**E3 Dihydrolipoyl dehydrogenase, Drosophila melanogaster [Q9VVL7]**

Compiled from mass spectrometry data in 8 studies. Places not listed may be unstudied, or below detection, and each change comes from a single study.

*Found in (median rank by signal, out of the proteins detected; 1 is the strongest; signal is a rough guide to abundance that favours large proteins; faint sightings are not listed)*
flight muscle  #54 of 2200 (1 study)
head  #90 of 5100 (2 studies, 86 to 94)
whole body  #130 of 4300 (2 studies, 120 to 140)

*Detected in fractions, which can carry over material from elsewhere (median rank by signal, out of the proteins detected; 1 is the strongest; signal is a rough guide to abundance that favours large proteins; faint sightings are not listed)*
brain, mitochondria  #56 of 2000 (1 study)
Kc167 cells, nucleus  #220 of 3600 (1 study)
L2-4 cells, membranes  #390 of 3900 (1 study)
L2-4 cells, soluble nuclear extract  #420 of 3800 (1 study)
L2-4 cells, chromatin  #530 of 3400 (1 study)
L2-4 cells, final pellet  #700 of 3300 (1 study)
L2-4 cells, cytoplasm  #750 of 3300 (1 study)

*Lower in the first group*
salm knockdown vs wild type — indirect flight muscles of adult Drosophila melanogaster — 2.5x (n=2)

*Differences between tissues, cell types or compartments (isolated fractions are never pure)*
jump muscle vs flight muscle — Drosophila melanogaster — 9.5x lower (n=2)